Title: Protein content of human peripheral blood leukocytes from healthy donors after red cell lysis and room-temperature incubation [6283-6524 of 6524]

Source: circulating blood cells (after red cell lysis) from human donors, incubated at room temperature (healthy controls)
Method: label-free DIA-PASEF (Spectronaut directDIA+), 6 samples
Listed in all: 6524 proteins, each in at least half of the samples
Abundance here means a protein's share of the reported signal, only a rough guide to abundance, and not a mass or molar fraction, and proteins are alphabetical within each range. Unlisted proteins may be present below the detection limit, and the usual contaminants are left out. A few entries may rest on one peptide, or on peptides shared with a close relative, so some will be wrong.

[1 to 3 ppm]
gene	accession
ACTN2	P35609
AKAP7	Q9P0M2
ALG9	Q9H6U8
ANAPC5	Q9UJX4
AP5M1	Q9H0R1
BPIFB1	Q8TDL5
BRD7	Q9NPI1
C4A	P0C0L4
CA8	P35219
CBLB	Q13191
CCDC32	Q9BV29
CD300E	Q496F6
CENPV	Q7Z7K6
CEP131	Q9UPN4
CEP63	A0A804HHU4
CFAP418	Q96NL8
CINP	Q9BW66
CLEC4C	Q8WTT0
COX6A1	P12074
CROT	Q9UKG9
DUS1L	Q6P1R4
DUSP19	Q8WTR2
EPN2	O95208
ERCC6	P0DP91
EXTL3	O43909
FERMT2	Q96AC1
FGFBP2	Q9BYJ0
FMO4	P31512
FOLR2	P14207
GPR149	Q86SP6
GRB10	Q13322
GXYLT1	Q4G148
HGD	Q93099
ICA1	Q05084
ICE2	Q659A1
IFNGR1	P15260
KLF16	Q9BXK1
L3MBTL3	Q96JM7
LMBRD1	Q9NUN5
LPA	P08519
LRRC32	Q14392
MAP1LC3B2/MAP1LC3B	A6NCE7
MAPRE3	Q9UPY8
MB	P02144
MKLN1	Q9UL63
MLH1	P40692
MMP1	P03956
MORC2	Q9Y6X9
MRPS6	P82932
MTF2	Q9Y483
MTFR1L	Q9H019
MTNAP1	Q9BSJ5
MTX3	Q5HYI7
MXRA7	P84157
NFKBIA	P25963
NKX2-4	Q9H2Z4
NOL8	Q76FK4
NRDE2	Q9H7Z3
NUP42	O15504
OSBPL3	Q9H4L5
PALM2AKAP2	Q9Y2D5
PDCD2	Q16342
PDRG1	Q9NUG6
PIGR	P01833
POLR2I	P36954
POLR3E	Q9NVU0
PPP1R14A	Q96A00
PROSER2	Q86WR7
RAB11FIP4	Q86YS3
RCC1L	Q96I51
RGPD1/RGPD2	P0DJD0
RNF220	Q5VTB9
RNPC3	Q96LT9
RPH3A	Q9Y2J0
SEC14L1	Q92503
SELENOS	Q9BQE4
SETD2	Q9BYW2
SFRP1	Q8N474
SLC25A35	Q3KQZ1
SLC41A3	Q96GZ6
SLC7A1	P30825
SPG7	A0A2R8Y3M4
SPOCK2	Q92563
SPTY2D1	Q68D10
SUN1	O94901
TICAM2	Q86XR7
TOP3B	O95985
TRAV26-1	A0A087WT03
TUBGCP5	Q96RT8
UBE3B	Q7Z3V4
WDFY2	Q96P53
WIPF2	Q8TF74
XAF1	Q6GPH4
YY1AP1	Q9H869
ZCCHC17	Q9NP64
ZNF326	Q5BKZ1
ZNF740	Q8NDX6

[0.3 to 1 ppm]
gene_name	accession
A0A2R8Y3M9	A0A2R8Y3M9
ADGRG5	Q8IZF4
APOL1	O14791
ARHGEF10	O15013
ARL15	Q9NXU5
ASB7	Q9H672
BAK1	Q16611
BPIFA1	Q9NP55
C1orf162	Q8NEQ5
C1QB	P02746
C2orf49	Q9BVC5
C6orf120	Q7Z4R8
C8G	P07360
CACTIN	Q8WUQ7
CADM4	Q8NFZ8
CBX8	Q9HC52
CD274	Q9NZQ7
CD5L	O43866
CD8B	P10966
CDK12	Q9NYV4
CEBPD	P49716
CFAP410	O43822
CIC	Q96RK0
COA1	Q9GZY4
COIL	P38432
CPEB4	Q17RY0
CTNNB1	P35222
DDX3Y	O15523
DHX40	Q8IX18
DMBT1	Q9UGM3
DNAJC6	O75061
ELOF1	P60002
ERCC3	P19447
EXOC3L4	Q17RC7
FAM174A	Q8TBP5
FOS	P01100
FOXK1	P85037
GATA2/GATA3	P23769
GLCE	O94923
GPATCH1	Q9BRR8
GRK5	P34947
GSTT2/GSTT2B	P0CG29
GTF2E2	P29084
H3C1	P68431
HAUS6	Q7Z4H7
HPR	P00739
IGHMBP2	P38935
IGKV1-16	P04430
IGKV1-5	P01602
ISCA1	Q9BUE6
ITPRID2	P28290
KCNJ15	Q99712
KIF3B	O15066
KIFC1	Q9BW19
KMT2A	Q03164
KMT2C	Q8NEZ4
LIN9	Q5TKA1
LOC728743	B7ZLF3
LPCAT4	Q643R3
LRIF1	Q5T3J3
LYRM2	Q9NU23
LYRM9	A8MSI8
MAML1	Q92585
MAP4K5	Q9Y4K4
MBD3	O95983
MED10	Q9BTT4
MEP1B	Q16820
MFGE8	Q08431
MFN1	Q8IWA4
MFSD14A	Q96MC6
MPL	P40238
MSL2	Q9HCI7
MUC5B	Q9HC84
NCKAP5L	Q9HCH0
NMD3	Q96D46
NSMCE4A	Q9NXX6
NVL	O15381
ORC3	Q9UBD5
PCGF6	Q9BYE7
PIGN	A0A1W2PNH8
PIP5K1A	Q99755
PKP1	Q13835
PLEKHM1	Q9Y4G2
PRDM2	Q13029
PRKX	P51817
PROK2	Q9HC23
PRPF39	Q86UA1
PTPRF/PTPRD/PTPRS	P10586
RAD17	O75943
RANGRF	Q9HD47
RASSF1	Q9NS23
RBM45	Q8IUH3
RCN2	Q14257
RECK	O95980
RELT	Q969Z4
RFXANK	O14593
RMDN2	Q96LZ7
ROGDI	Q9GZN7
RRAS2	P62070
RSAD2	Q8WXG1
RSRC2	Q7L4I2
S100B	P04271
SBNO2	Q9Y2G9
SCGB1D2	O95969
SENP8	Q96LD8
SFXN5	Q8TD22
SH3BP5	O60239
SH3PXD2A	Q5TCZ1
SIPA1L2	Q9P2F8
SIRT1	E9PC49
SLC30A9	Q6PML9
SLC36A4	Q6YBV0
SLC7A5	Q01650
SNRK	Q9NRH2
SPP2	Q13103
SSH2	Q76I76
STX2	P32856
TAMM41	Q96BW9
TBC1D22B	Q9NU19
TBC1D4	O60343
TBRG4	Q969Z0
TCEAL1	Q15170
TDRP	Q86YL5
TELO2	Q9Y4R8
TEPSIN	Q96N21
TFDP1	Q14186
TMEM14C	Q9P0S9
TMEM256	Q8N2U0
TNFRSF1A	P19438
TNRC6C	K7EKN9
TOP1MT	E5RIC7
TRAF7	Q6Q0C0
TRIM41	Q8WV44
TWSG1	Q9GZX9
UBR3	Q6ZT12
VARS2	A0A0A0MTG1
VPS13B	Q7Z7G8
WDR89	Q96FK6
WRAP73	Q9P2S5
YAF2	Q8IY57
YIF1A	O95070
ZG16B	Q96DA0
ZMYND11	Q15326
ZNF205	O95201

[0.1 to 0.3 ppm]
symbol	accession
EYA3	Q99504